# Homo sapiens TTLL6, Tubulin polyglutamylase TTLL6

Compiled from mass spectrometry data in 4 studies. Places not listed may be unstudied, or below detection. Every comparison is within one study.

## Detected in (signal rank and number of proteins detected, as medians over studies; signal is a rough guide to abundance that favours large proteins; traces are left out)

• seminal vesicle  rank 220 of 1800 (1 study)
• SCC61 cells  rank 2200 of 3300 (1 study)

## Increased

• human NCI-H1944 lung adenocarcinoma cells; IFN-γ (48 h) vs no IFN-γ, both with negative control siRNA: 1.6x (n=3)
• human NCI-H1944 lung adenocarcinoma cells; IFN-γ (24 h) vs no IFN-γ, both with PTP4A1 siRNA: 2.3x (n=3)
• human NCI-H1944 lung adenocarcinoma cells; IFN-γ (48 h) vs no IFN-γ, both with PTP4A1 siRNA: 4.1x (n=3)

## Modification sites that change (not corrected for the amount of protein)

• S641 phosphorylation (Q8N841): human pluripotent stem cells differentiating into cerebral organoids; 4 days vs 0 min of differentiation: 1.5x lower (n=4)
• S641 phosphorylation (Q8N841): human pluripotent stem cells differentiating into cerebral organoids; 8 days vs 0 min of differentiation: 2.1x lower (n=4)